NCU09600 (Dienelactone hydrolase), Neurospora crassa

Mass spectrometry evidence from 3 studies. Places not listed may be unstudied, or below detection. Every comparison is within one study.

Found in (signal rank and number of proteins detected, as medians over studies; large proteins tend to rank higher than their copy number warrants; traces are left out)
• mycelium — #1200 of 3600 (1 study)
• conidia — #1300 of 3600 (1 study)
• cultured cells — #1500 of 3200 (2 studies, 1100 to 1900)